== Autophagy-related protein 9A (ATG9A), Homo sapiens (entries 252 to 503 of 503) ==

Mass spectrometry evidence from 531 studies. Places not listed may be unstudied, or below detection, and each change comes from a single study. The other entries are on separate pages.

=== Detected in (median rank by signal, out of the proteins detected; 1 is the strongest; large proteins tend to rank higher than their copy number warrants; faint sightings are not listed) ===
- A549-hACE2 cells [rank 4100 of 6700 (1 study)]
- fibroblasts (Homo sapiens with Murine respirovirus) [rank 4300 of 7300 (1 study)]
- AML cells [rank 4100 of 6600 (1 study)]
- Calu-3 cells [rank 4300 of 7400 (2 studies, 4100 to 4500)]
- liver sinusoidal endothelial cells [rank 4100 of 6800 (1 study)]
- Huh7 cells (Homo sapiens with Severe acute respiratory syndrome coronavirus 2) [rank 4400 of 7600 (1 study)]
- SET-2 cells [rank 3800 of 5900 (1 study)]
- WM239A cells [rank 4200 of 7200 (1 study)]
- synovial fibroblasts [rank 3900 of 6000 (1 study)]
- LNCaP cells [rank 3900 of 6100 (4 studies, 1800 to 4700)]
- SH-SY5Y cells [rank 4900 of 9400 (3 studies, 3400 to 5900)]
- N/TERT-1 keratinocytes [rank 4200 of 6900 (1 study)]
- DU145 cells [rank 3900 of 6000 (1 study)]
- embryoid bodies [rank 5000 of 9500 (1 study)]
- gastric cancer cell lines [rank 4400 of 7500 (1 study)]
- pericytes [rank 4100 of 6500 (1 study)]
- testis [rank 3900 of 5700 (1 study)]
- KYSE-270 cells [rank 4700 of 8300 (1 study)]
- pericytes (Homo sapiens with Human immunodeficiency virus 1 with Severe acute respiratory syndrome coronavirus 2) [rank 4100 of 6500 (1 study)]
- breast [rank 4400 of 7300 (1 study)]
- granulosa cells [rank 3900 of 5700 (1 study)]
- 293T cells [rank 4500 of 7600 (1 study)]
- HCCLM3 cells [rank 4000 of 5800 (1 study)]
- iPSC-derived myoblasts [rank 4000 of 5700 (1 study)]
- cancer-associated fibroblasts [rank 4300 of 6700 (2 studies, 4000 to 4600)]
- iPSC-derived macrophages [rank 4200 of 6400 (2 studies, 2400 to 6100)]
- cholangiocytes [rank 4600 of 7500 (1 study)]
- iPSC-derived neural cells [rank 4800 of 8300 (1 study)]
- 293T cells (Homo sapiens with Severe acute respiratory syndrome coronavirus 2) [rank 4600 of 7600 (1 study)]
- cancer cell lines [rank 4400 of 6900 (2 studies, 4200 to 4600)]
- pericytes (Homo sapiens with Severe acute respiratory syndrome coronavirus 2) [rank 4300 of 6500 (1 study)]
- UT-7 cells [rank 4100 of 5900 (1 study)]
- liver metastasis [rank 4400 of 7000 (1 study)]
- liver endothelial cells [rank 4900 of 8400 (1 study)]
- RKO cells [rank 4300 of 6500 (4 studies, 3500 to 4900)]
- lentoid bodies [rank 5000 of 8700 (1 study)]
- breast tumor [rank 4400 of 6700 (1 study)]
- lung [rank 5300 of 9800 (2 studies, 4500 to 6100)]
- KM12C cells [rank 4400 of 6800 (1 study)]
- medulloblastoma [rank 4900 of 8200 (1 study)]
- NCI-H929 cells [rank 5000 of 8500 (1 study)]
- colorectal tumor [rank 4900 of 8000 (2 studies, 4100 to 5700)]
- medulloblastoma tumor [rank 4900 of 8300 (1 study)]
- pancreas [rank 4300 of 6400 (1 study)]
- head and neck squamous cell carcinoma tumor [rank 5200 of 9200 (1 study)]
- exocrine pancreas [rank 4500 of 6700 (1 study)]
- retinal pigment epithelium [rank 4600 of 7100 (1 study)]
- midbrain organoids [rank 4400 of 6300 (1 study)]
- T47D cells [rank 4600 of 6900 (1 study)]
- blood outgrowth endothelial cells [rank 5100 of 8300 (1 study)]
- brain endothelial cells [rank 5100 of 8500 (1 study)]
- LNCaP AI cells [rank 4600 of 6700 (1 study)]
- prefrontal cortex [rank 5200 of 8500 (1 study)]
- Merkel cell carcinoma xenograft tumor (Homo sapiens with Mus musculus) [rank 5800 of 11000 (1 study)]
- urothelial cells (Homo sapiens with BK polyomavirus) [rank 4900 of 7500 (1 study)]
- aortic endothelial cells [rank 5200 of 8600 (1 study)]
- SK-MEL-2 cells [rank 5100 of 8000 (1 study)]
- synovial membrane [rank 4700 of 7000 (1 study)]
- lung endothelial cells [rank 5200 of 8500 (1 study)]
- mesenchymal stem cells [rank 4900 of 7500 (1 study)]
- kidney endothelial cells [rank 5300 of 8500 (1 study)]
- HMy2.C1R cells [rank 5100 of 7700 (1 study)]
- iPSC-derived cardiac cells [rank 4800 of 6800 (1 study)]
- H441 cells [rank 5000 of 7600 (1 study)]
- MCF7 and T47D cells [rank 5000 of 7400 (1 study)]
- cardiac endothelial cells [rank 5300 of 8400 (1 study)]
- skin organoid epidermis [rank 4900 of 7100 (1 study)]
- mammary xenograft tumor (Homo sapiens with Mus musculus) [rank 5300 of 8300 (1 study)]
- hippocampal graft (Homo sapiens with Mus musculus) [rank 5200 of 7600 (1 study)]
- urothelial cells [rank 5100 of 7500 (1 study)]
- JJN-3 cells [rank 5500 of 8400 (1 study)]
- SU.86.86 cells [rank 5400 of 7900 (1 study)]
- lymphoma cell lines [rank 6100 of 9100 (1 study)]

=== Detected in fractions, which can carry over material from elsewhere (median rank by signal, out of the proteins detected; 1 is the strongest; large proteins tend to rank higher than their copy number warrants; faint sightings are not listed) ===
- TOM-1 cells, cell surface [rank 170 of 2300 (1 study)]
- MT-2 cells, extracellular vesicles (Homo sapiens with human T-lymphotropic virus 1) [rank 140 of 570 (1 study)]
- B-ALL cell lines, cell surface [rank 200 of 750 (1 study)]
- AMO-1 cells, cell surface [rank 380 of 2600 (1 study)]
- SUP-B15 cells, cell surface [rank 370 of 2300 (1 study)]
- SEM cells, cell surface [rank 390 of 2400 (1 study)]
- BV-173 cells, cell surface [rank 490 of 2500 (1 study)]
- RT4 cells, amyloid fraction [rank 370 of 1300 (1 study)]
- HEK293T cells, REEP5-positive ER membrane vesicles [rank 630 of 3700 (1 study)]
- A549 cells, late endosomes (Homo sapiens with Influenza A virus) [rank 880 of 7200 (1 study)]
- A549 cells, early endosomes (Homo sapiens with Influenza A virus) [rank 910 of 7400 (1 study)]
- K562 cells, lysosomal insoluble fraction [rank 650 of 3600 (1 study)]
- HEK293T cells, microsomes [rank 880 of 6400 (1 study)]
- KOPN-8 cells, cell surface [rank 510 of 2100 (1 study)]
- HEK293T cells, gel filtration complex fractions [rank 460 of 1500 (1 study)]
- K562 cells, lysosomes [rank 750 of 3700 (1 study)]
- SK-N-BE(2)-C cells, plasma membrane [rank 870 of 4900 (1 study)]
- rhabdomyosarcoma cells, membranes [rank 910 of 4500 (1 study)]
- HEK293T cells, extracellular vesicles [rank 850 of 3400 (2 studies, 670 to 1000)]
- Caco-2 cells, membranes [rank 780 of 2600 (1 study)]
- NBL-S cells, plasma membrane [rank 1100 of 4800 (1 study)]
- metastatic melanoma tissue, extracellular vesicles [rank 1500 of 6000 (1 study)]
- brain white matter, myelin [rank 1400 of 4600 (1 study)]
- IMR-90 cells, insoluble fraction [rank 1900 of 7300 (1 study)]

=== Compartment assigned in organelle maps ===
- Golgi apparatus, including endosome and lysosome [HCC827 cells, MCF7 cells, NCI-H322 cells, U251 cells]
- cytoplasm [MRC-5 cells]

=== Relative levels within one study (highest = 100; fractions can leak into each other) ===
- central nervous system cancer cell lines 100, soft tissue cancer cell lines 79, biliary tract cancer cell lines 75, liver cancer cell lines 72, down to pleura cancer cell lines 37
- MDA-MB-157 cells 100, HCC38 cells 72, CAL-51 cells 70, MCF7 cells 66, down to T47D cells 53
- TOM-1 cells cell surface 100, SEM cells cell surface 33, SUP-B15 cells cell surface 30, KOPN-8 cells cell surface 29, down to RS4;11 cells cell surface 5
- SK-MEL-3 cells 100, RPMI-7951 cells 79, SH-4 cells 62, A375 cells 42, down to G-361 cells 30
- NALL-1 cells 100, SEM cells 90, SUP-B15 cells 89, COG-LL-394h cells 86, down to MOLT-14 cells 36
- COR-L24 cells 100, TT cells 47, KYSE-270 cells 27, SU.86.86 cells 15
- Caco-2 cells membranes 100, PNT2 cells membranes 79, SK-BR-3 cells membranes 35
- CAL-33 cells 100, HEK293T cells 99, SK-N-AS cells 60, Jurkat cells 11
- SNU-387 cells 100, HepG2 cells 58, HLF cells 46, PLC/PRF/5 cells 43, down to HuH-6 cells 18
- NCI-H2030 cells 100, MCF7 cells 78, BLM cells 76, NCI-H1975 cells 74, down to Jurkat cells 17
- MIA PaCa-2 cells 100, PANC-1 cells 73, SW1990 cells 58, Panc 10.05 cells 30, down to AsPC-1 cells 7
- HepG2 cells 100, K562 cells 69, GAMG cells 58, HEK293 cells 36, down to Jurkat cells 11
- SNU-387 cells 100, HepG2 cells 59, HLF cells 46, PLC/PRF/5 cells 44, down to Huh-6 cells 18
- K562 cells 100, MOLM-16 cells 85, NOMO-1 cells 38
- BT-549 cells 100, MCF10A cells 7, MDA-MB-231 cells 5
- fractions of HEK293T cells: REEP5-positive ER membrane vesicles 100, microsomes 87, whole 20
- fractions of HEK293T cells: microsomes 100, SEC61b-positive ER membrane vesicles 96, whole 30

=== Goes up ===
- doxycycline-induced EWSR1-FLI1 knockdown vs untreated — human A673 Ewing sarcoma cells with doxycycline-inducible EWSR1-FLI1 shRNA — 1.7-fold (n=3)
- adrenocortical tumour vs normal adrenal tissue — adrenal gland tissue from children — 1.5-fold (n=32)
- paraquat (100 µM, 24 h) vs untreated — primary human brain microvascular endothelial cells — 3-fold (n=3)
- BT-549 triple-negative breast cancer cells vs non-tumorigenic MCF-10A cells — human BT-549 breast cancer cells vs human MCF-10A breast epithelial cells — 11-fold (n=9)
- Torin plus ATR inhibitor vs Torin alone — cultured human cells (FamB set) — 1.3-fold (n=4)
- orthochromatic stage vs polychromatophilic stage — FACS-sorted erythroid cells from in vitro differentiation of human CD34+ hematopoietic stem and progenitor cells — 1.6-fold (n=4)
- LYSET knockout vs wild type — lysosomes purified from human HEK293T cells — 2.6-fold (n=3)
- HCMV infection (48 h) vs mock, in wild-type cells — human HFF-1 foreskin fibroblasts — 1.5-fold (n=4)
- HCMV infection (72 h) vs mock, in wild-type cells — human HFF-1 foreskin fibroblasts — 2.3-fold (n=4)
- HCMV infection (72 h) vs mock, in ZAP knockout cells — human HFF-1 foreskin fibroblasts — 1.5-fold (n=4)
- vaccinia virus infection (18 h) vs mock — human HFFF-TERT fibroblasts, cell-surface glycoprotein enrichment — 1.9-fold (n=2)
- MERS-CoV infection (24 h) vs mock — human Huh7 hepatoma cells — 2-fold (n=3)
- induced hepatocytes vs iPSCs, both control — induced hepatocytes differentiated from human iPSCs in culture vs human induced pluripotent stem cells — 1.6-fold (n=5)
- day 1 vs day 0 of neuronal differentiation — H9 human embryonic stem cells differentiating into induced neurons by NGN2 induction — 1.3-fold (n=2)
- day 2 vs day 0 of neuronal differentiation — H9 human embryonic stem cells differentiating into induced neurons by NGN2 induction — 1.4-fold (n=2)
- ATG12 knockout vs wild type — day-12 induced neurons derived from human H9 embryonic stem cells — 1.6-fold (n=3)
- day 40 neurons vs undifferentiated iPSCs — human iPSC-derived NGN2-induced glial-free excitatory neurons (igNeurons) differentiated from iPSCs — 1.9-fold (n=3)
- ATG12 knockout vs wild type — human H9 embryonic stem cell-derived induced neurons at day 20 of differentiation — 1.8-fold (n=4)
- day 7 of differentiation vs day 0 iPSCs — human Ff-I01 iPSCs differentiated into hepatocyte-like cells in 2D culture — 1.5-fold (n=3)
- day 21 of differentiation vs day 0 iPSCs — human Ff-I01 iPSCs differentiated into hepatocyte-like cells in 2D culture — 1.7-fold (n=3)
- ATP6V1E1 knockdown vs non-targeting control — lysosomes isolated by Lyso-IP from human K562 CRISPRi cells (total lysosomal extract) — 1.8-fold (n=3)
- hepatocellular carcinoma tumor vs adjacent non-tumor tissue — liver tissue from patients with hepatocellular carcinoma — 3.6-fold (n=124)
- CL1-5 cell line vs CL1-0 cell line — membrane proteins from human lung adenocarcinoma cell lines — 2.8-fold (n=3)
- tamoxifen-resistant (TAMR) cells with 4-hydroxytamoxifen vs parental cells in normal medium — human MCF7 breast cancer cells — 1.7-fold (n=3)
- doxycycline-induced EWSR1-FLI1 knockdown vs untreated — human MHH-ES-1 Ewing sarcoma cells with doxycycline-inducible EWSR1-FLI1 shRNA — 1.8-fold (n=3)
- day 10 vs day 1 of differentiation, without IGF1 — primary human myotubes differentiated in culture from skeletal muscle myoblasts in serum-free medium — 2.7-fold (n=4)
- day 10 vs day 1 of differentiation, with IGF1 — primary human myotubes differentiated in culture from skeletal muscle myoblasts in serum-free medium — 1.7-fold (n=4)
- 5 uM brequinar (7 days) vs DMSO — human PaTu-8902 pancreatic cancer cells — 1.7-fold (n=3)
- signet ring carcinoma cells vs non-cancerous epithelial cells — laser-microdissected cells from formalin-fixed prostate tissue of a patient with signet ring cell carcinoma — 3.4-fold (n=3)
- BCH-HSP-C01 vs DMSO vehicle, in AP4B1 wild type cells — retinoic acid-differentiated human SH-SY5Y neuroblastoma cells — 2.8-fold (n=6)
- PMA-differentiated M0 macrophages vs undifferentiated THP-1 monocytes — PMA-differentiated human THP-1 macrophages vs human THP-1 cells — 1.8-fold (n=3)
- CPSF6 knockdown vs non-silencing control, both at 39 °C — human U-2 OS osteosarcoma cells — 1.6-fold (n=4)
- TA shRNA knockdown vs wild type (10 days) — human WaGa Merkel cell carcinoma cells — 1.7-fold (n=3)

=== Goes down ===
- CR-1-31-B (10 nM, 36 h) vs DMSO — human A375 melanoma cells — 1.5-fold (n=4)
- SARS-CoV-2 infection (24 h) vs mock — human A549-ACE2 cells — 1.5-fold (n=4)
- c9+FTLD-TDP vs healthy control — brain tissue from human donors — 2.1-fold (n=10)
- RS-35d (20 µM, 24 h) vs DMSO vehicle — human BxPC-3 pancreatic ductal adenocarcinoma cells — 2.8-fold (n=3)
- TNFa-mix vs untreated — human Caco-2 cells — 2-fold (n=6)
- non-peripartum cardiomyopathy vs healthy donors — left ventricular myocardium of adult women — 1.5-fold (n=4)
- miR-34a vs negative control siRNA — human HEK293T cells — 1.7-fold (n=5)
- abasic-modified miR-34a vs negative control siRNA — human HEK293T cells — 1.7-fold (n=5)
- Zika virus infection vs mock, in empty-vector control cells — human Huh7.5 hepatoma cells transduced with lentivirus — 2.1-fold (n=4)
- dengue virus 2 infection vs mock, in empty-vector control cells — human Huh7.5 hepatoma cells transduced with lentivirus — 3.7-fold (n=5)
- iPSC 201B7 vs parental dermal fibroblasts — human induced pluripotent stem cells 201B7 vs human dermal fibroblasts HDF1388 in culture — 2.2-fold (n=3)
- chronic BRAF-inhibitor resistant vs parental, both DMSO-treated — human K029A melanoma cells — 1.8-fold (n=3)
- LNCaP prostate cancer cells vs benign RWPE-1 cells, both in MEM — human LNCaP prostate cancer cells vs human RWPE-1 benign prostate epithelial cells — 1.7-fold (n=3)
- long-term estrogen-deprived (LTED) vs parental, both serum-starved and unstimulated — human MCF7 breast cancer cells — 2.3-fold (n=3)
- M1 polarization (LPS + IFN-gamma) vs M2 polarization (IL-4 + IL-13) — in vitro polarized macrophages derived from blood monocytes of healthy donors — 3.1-fold (n=3)
- ATG9A knockout vs sgGAL4 control — human OVCAR-8 ovarian cancer cells — quantified only in Control (n=3)
- diclofenac (6 h) vs untreated — primary human hepatocytes in culture — 2.1-fold (n=3)
- 10 µM TBBPA vs DMSO (4 days) — in vitro differentiated human SGBS adipocytes — 1.8-fold (n=4)
- 10 µM TCBPA vs DMSO (4 days) — in vitro differentiated human SGBS adipocytes — 1.8-fold (n=4)
- 10 µM TCBPA vs DMSO (8 days) — in vitro differentiated human SGBS adipocytes — 1.8-fold (n=4)
- SW620 vs SW480 cells — human SW620 colorectal adenocarcinoma cells vs human SW480 colorectal adenocarcinoma cells — 1.5-fold (n=3)
- DON vs untreated — human U1 promonocytic cells latently infected with HIV-1 — 1.4-fold (n=3)

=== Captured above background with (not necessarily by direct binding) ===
- FLAG-SPSB1 pull-down vs empty vector pull-down — anti-FLAG pull-downs from human 293FT cells — quantified only in SPSB1 bait (n=4)
- HA-SARS-CoV-2 ORF3 pull-down vs control pull-down — anti-HA pull-downs from human A549 cells expressing HA-tagged viral proteins — quantified only in SARS2 ORF3 (n=4)
- HA-SARS-CoV-2 NSP6 pull-down vs control pull-down — anti-HA pull-downs from human A549 cells expressing HA-tagged viral proteins — quantified only in SARS2 NSP6 (n=4)
- p62 pull-down vs IgG control, untreated cells — anti-p62 immunoprecipitates from human A549 cells vs IgG control immunoprecipitates from human A549 cells — 4.5-fold (n=4)
- 3xFLAG-AMBRA1 pull-down vs 3xFLAG alone, both with pevonedistat — anti-FLAG pull-downs from human BT-12 atypical teratoid rhabdoid tumor cells — 2.3-fold (n=5)
- 3xFLAG-AMBRA1 pull-down vs 3xFLAG alone, both with pevonedistat — anti-FLAG pull-downs from human CHLA-266 atypical teratoid rhabdoid tumor cells — 3.7-fold (n=5)
- PIH1D1 BioID vs EGFP BioID, with FBS — streptavidin pull-downs of BioID-labelled proteins from human Flp-In T-REx 293 cells — quantified only in PIH1D1 FBS (n=3)
- UXT BioID vs EGFP BioID, with FBS — streptavidin pull-downs of BioID-labelled proteins from human Flp-In T-REx 293 cells — quantified only in UXT FBS (n=3)
- HA lysosome IP vs FLAG control IP, both DMSO-treated — lysosome immunoprecipitates (LysoIP, HA-tagged) from patient-derived glioblastoma stem-like cells vs FLAG-tag control immunoprecipitates from patient-derived glioblastoma stem-like cells — 2.4-fold (n=4)
- HA lysosome IP vs FLAG control IP, both mepazine-treated — lysosome immunoprecipitates (LysoIP, HA-tagged) from patient-derived glioblastoma stem-like cells vs FLAG-tag control immunoprecipitates from patient-derived glioblastoma stem-like cells — 4.9-fold (n=4)
- FLAG-ACAD11 pull-down vs empty vector control pull-down — anti-FLAG pull-downs from human HEK293 cells — 4.2-fold (n=5)
- GFP-METTL9 pull-down vs GFP alone — GFP-Trap pull-downs from human HEK-293 T-REx Flp-In cells — quantified only in GFP-METTL9 (n=3)
- wild-type iRhom2-3xHA pull-down vs GFP control — anti-HA immunoprecipitates from human HEK293 cells stably expressing GFP or HA-tagged mouse iRhom2 — quantified only in wild-type iRhom2 (n=3)
- DOR-APEX2 pull-down vs cytoplasmic GFP-APEX2 pull-down, both with non-targeting siRNA — streptavidin pull-downs of APEX2-biotinylated proteins from human HEK293 Flp-In cells — 2-fold (n=3)
- SLC6A8 wild-type pull-down vs GFP alone — Strep-Tactin pull-downs from human HEK293 Jump-In cells expressing Strep-HA tagged bait — quantified only in SLC6A8 WT (n=2)
- EGFP-MAST1 truncation mast27 pull-down vs EGFP alone — GFP-Trap pull-downs from human HEK293 cells overexpressing EGFP-tagged constructs — quantified only in MAST1 trunc 27 (n=3)
- EGFP-MAST1 truncation mast116 pull-down vs EGFP alone — GFP-Trap pull-downs from human HEK293 cells overexpressing EGFP-tagged constructs — quantified only in MAST1 trunc 116 (n=3)
- EGFP-MAST1 truncation mast168 pull-down vs EGFP alone — GFP-Trap pull-downs from human HEK293 cells overexpressing EGFP-tagged constructs — quantified only in MAST1 trunc 168 (n=3)
- anti-TOMM20 antibody vs control IgG — antibody-guided proximity-labeling pull-downs from human HEK293T cells — 6-fold (n=3)
- TwinStrep-AMPK alpha1 pull-down vs vector control pull-down — Strep affinity pull-downs from human HEK293T cells — quantified only in AMPK alpha1 bait (n=3)
- ZDHHC20(Y181G) vs wild-type ZDHHC20, both labelled with 18-Bz probe — probe-labelled, click-enriched proteins from human HEK293T cells overexpressing ZDHHC20 — 2.7-fold (n=4)
- FAM134C homodimer pull-down vs Venus fragments alone — anti-GFP pull-downs from human HEK293T cells transiently expressing split-Venus fragments — quantified only in FAM134C homodimer (n=3)
- endosome APEX2 (2xFYVE) vs cytosolic APEX2 (NES) — streptavidin pull-downs of APEX2-biotinylated proteins from human HEK293T cells — 2-fold (n=3)
- wild-type ZFP36L1-APEX2 pull-down vs GFP-APEX2 control — streptavidin pull-downs of APEX2-labelled proteins from human HEK293T cells expressing APEX2 fusion constructs — 2.7-fold (n=3)
- PLD3-FLAG pull-down vs untagged PLD3 control — anti-FLAG pull-downs from human HEK293T cells co-expressing PLD3 and FICD — 14-fold (n=3)
- anti-G9a pull-down vs control IgG pull-down — immunoprecipitates from human induced pluripotent stem cells — quantified only in G9a IP (n=3, technical repeats)
- AATF pull-down vs normal IgG control — anti-AATF immunoprecipitates from human KMS-27 multiple myeloma cells vs anti-IgG immunoprecipitates from human KMS-27 multiple myeloma cells — quantified only in AATF IP (n=4)
- Flag-UBL3 pull-down vs Flag empty vector — anti-FLAG pull-downs from human MDA-MB-231 cells — quantified only in Flag-UBL3 (n=3)
- Flag-UBL3 pull-down vs Flag-UBL3 C113/114A mutant pull-down — anti-FLAG pull-downs from human MDA-MB-231 cells — quantified only in Flag-UBL3 (n=3)
- galectin-9 IP vs isotype IgG IP — anti-galectin-9 immunoprecipitates from human monocyte-derived dendritic cells vs anti-IgG isotype control immunoprecipitates from human monocyte-derived dendritic cells — 22-fold (n=3)
- endocytosed biotinylated capture vs control capture, hypoxia — streptavidin pull-downs from patient-derived glioblastoma culture U3047MG — 7.5-fold (n=3)
- mouse anti-ITM2B pull-down vs mouse IgG control — anti-ITM2B immunoprecipitates from post-mortem human retina — 3.8-fold (n=3, technical repeats)
- APEX2-ULK1-K46I vs APEX2 alone, both tethered to mitochondria — APEX2 proximity-labelling streptavidin pull-downs from human U2OS Flp-In T-REx cells expressing mitochondria-anchored FRB-FIS1 — 4.7-fold (n=3)
- surface-biotinylated capture vs control capture, normoxia — streptavidin pull-downs from human U87MG glioma cells — 7.4-fold (n=3)
- endocytosed biotinylated capture vs control capture, normoxia — streptavidin pull-downs from human U87MG glioma cells — 8-fold (n=3)

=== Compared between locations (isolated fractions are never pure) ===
- density fraction 4 (endo-lysosomal-enriched EVs) vs fraction 1 (plasma membrane-enriched EVs) — extracellular vesicles isolated by density gradient from postmortem brain tissue of individuals with Alzheimer's disease — 2.3-fold higher (n=8)
- membrane/organelle fraction vs cytosol, resting cells — Homo sapiens CD4+ T cells — 3.6-fold higher (n=3)
- microsomes vs cell lysate — human HEK293T cells expressing cleavable epitope-tagged REEP5 — 3.9-fold higher (n=3)
- microsomes vs cell lysate — human HEK293T cells expressing cleavable epitope-tagged SEC61b — 3-fold higher (n=3)
- hepatic stellate cells vs hepatocytes — Homo sapiens — 4.1-fold higher (n=3)
- HepG2 cells vs PH5CH hepatocytes — Homo sapiens — 1.8-fold higher (n=3)
- islets vs exocrine tissue, non-pregnant — Homo sapiens — 1.6-fold higher (n=6)

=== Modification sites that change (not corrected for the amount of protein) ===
- S14 phosphorylation (Q7Z3C6): CT45 siRNA vs control siRNA, untreated — human 59M ovarian cancer cells — 2.7-fold higher (n=4)
- S14 phosphorylation (Q7Z3C6): CRP-XL (10 µg/ml, 5 min) vs resting — washed blood platelets from healthy adult volunteers — 2-fold higher (n=5)
- S14 phosphorylation (Q7Z3C6): cisplatin for 24 h vs untreated, V5-CT45 cells — human OVCAR5 ovarian cancer cells — 1.7-fold lower (n=4)
- S14 phosphorylation (Q7Z3C6): DYRK1A(WT)-SFB overexpression vs parental — human RPE-1 retinal pigment epithelial cells — 1.6-fold higher (n=4)
- S14 phosphorylation (Q7Z3C6): kinase-dead DYRK1A(K188R)-SFB vs wild-type DYRK1A-SFB overexpression — human RPE-1 retinal pigment epithelial cells — 2-fold lower (n=4)
- S14 and/or S18 phosphorylation (Q7Z3C6): 2 µM rosiglitazone vs solvent control — differentiated human SGBS adipocytes at day 12 — 5.2-fold higher (n=4)
- S18 phosphorylation (Q7Z3C6): CT45 siRNA vs control siRNA, carboplatin — human 59M ovarian cancer cells — 5.6-fold higher (n=4)
- S18 phosphorylation (Q7Z3C6): MRTX1257 (72 h) vs DMSO — human NCI-H358 lung cancer cells — 1.5-fold lower (n=4)
- S18 phosphorylation (Q7Z3C6): okadaic acid vs untreated — human retinal pigment epithelial cells — 1.5-fold lower (n=3)
- S18 phosphorylation (Q7Z3C6): 10 µM L41 (72 h) vs untreated — human U251 glioblastoma cells — 1.7-fold lower (n=4)
- S654 phosphorylation (Q7Z3C6): CT45 siRNA vs control siRNA, untreated — human 59M ovarian cancer cells — 1.6-fold higher (n=4)
- S654 phosphorylation (Q7Z3C6): 10% serum (10 min) vs untreated — human HaCaT cells — 3.6-fold lower (n=4)
- S656 phosphorylation (Q7Z3C6): 10% serum (10 min) vs untreated — human cardiac myocytes (HCM) in culture — 2.3-fold lower (n=4)
- S656 phosphorylation (Q7Z3C6): orthochromatic stage vs polychromatophilic stage — FACS-sorted erythroid cells from in vitro differentiation of human CD34+ hematopoietic stem and progenitor cells — 1.9-fold higher (n=4)
- S656 phosphorylation (Q7Z3C6): 10% serum (10 min) vs untreated — human ML-1 cells — 1.7-fold lower (n=4)
- S656 phosphorylation (Q7Z3C6): DYRK1B-SFB overexpression (doxycycline, 36 h) vs DYRK1B control line — human RPE1 epithelial cells — 2.5-fold higher (n=2)
- S656 phosphorylation (Q7Z3C6): DYRK1A(WT)-SFB overexpression vs parental — human RPE-1 retinal pigment epithelial cells — 4.9-fold higher (n=4)
- S656 phosphorylation (Q7Z3C6): kinase-dead DYRK1A(K188R)-SFB vs wild-type DYRK1A-SFB overexpression — human RPE-1 retinal pigment epithelial cells — 5.1-fold lower (n=4)
- S656 phosphorylation (Q7Z3C6): 10 µM L41 (72 h) vs untreated — human U251 glioblastoma cells — 2.7-fold lower (n=4)
- S675 phosphorylation (Q7Z3C6): HBSS starvation (1 h) vs fed DMEM — human A549 cells — 1.8-fold higher (n=6)
- S735 phosphorylation (Q7Z3C6): okadaic acid vs untreated — human retinal pigment epithelial cells — 1.4-fold lower (n=3)
- S735 phosphorylation (Q7Z3C6): LB-100 (4 µM, 12 h) vs untreated — human SW-480 colorectal adenocarcinoma cells — 1.5-fold higher (n=4)
- S738 phosphorylation (Q7Z3C6): monkeypox virus infection (24 h) vs mock — human foreskin fibroblast HFF-1 cells — 1.7-fold lower (n=5)
- S738 phosphorylation (Q7Z3C6): okadaic acid vs untreated — human retinal pigment epithelial cells — 1.4-fold lower (n=3)
- S738 phosphorylation (Q7Z3C6): DYRK1B-SFB overexpression (doxycycline, 36 h) vs DYRK1B control line — human RPE1 epithelial cells — 1.4-fold lower (n=2)
- S755 phosphorylation (Q7Z3C6): okadaic acid vs untreated — human retinal pigment epithelial cells — 3.5-fold higher (n=3)
- S761 phosphorylation (Q7Z3C6): 10% serum (10 min) vs untreated — human HaCaT cells — 6.7-fold higher (n=4)
- S761 phosphorylation (Q7Z3C6): Salmonella infection (30 min) vs uninfected — human HCT116 cells — 2.6-fold higher (n=3)
- S761 phosphorylation (Q7Z3C6): Salmonella infection (2 h) vs uninfected — human HCT116 cells — 1.7-fold higher (n=3)
- S761 phosphorylation (Q7Z3C6): 10% serum (10 min) vs untreated — human MIA PaCa-2 cells — 2.1-fold higher (n=4)
- S761 phosphorylation (Q7Z3C6): 10% serum (10 min) vs untreated — human ML-1 cells — 1.9-fold higher (n=4)
- S761 phosphorylation (Q7Z3C6): cisplatin for 24 h vs untreated, V5-CT45 cells — human OVCAR5 ovarian cancer cells — 1.5-fold lower (n=4)
- S761 phosphorylation (Q7Z3C6): SCF (30 min) vs untreated — human skin-derived mast cells cultured from skin — 1.8-fold higher (n=3)
- S761 phosphorylation (Q7Z3C6): SCF (30 min) vs untreated — human skin-derived mast cells cultured from foreskin tissue — 1.8-fold higher (n=3)
- S828 phosphorylation (Q7Z3C6): CRP-XL (10 µg/ml, 5 min) vs resting — washed blood platelets from healthy adult volunteers — 1.5-fold lower (n=5)
- S828 phosphorylation (Q7Z3C6): long-term estrogen-deprived (LTED) vs parental, both serum-starved and unstimulated — human MCF7 breast cancer cells — 4.8-fold lower (n=3)
- S828 phosphorylation (Q7Z3C6): DYRK1A(WT)-SFB overexpression vs parental — human RPE-1 retinal pigment epithelial cells — 1.5-fold higher (n=4)
- S828 phosphorylation (Q7Z3C6): kinase-dead DYRK1A(K188R)-SFB vs wild-type DYRK1A-SFB overexpression — human RPE-1 retinal pigment epithelial cells — 1.4-fold lower (n=4)
- S828 phosphorylation (Q7Z3C6): differentiated adipocytes (solvent) vs preadipocytes — differentiated human SGBS adipocytes at day 12 vs human SGBS preadipocytes — 7.9-fold higher (n=4)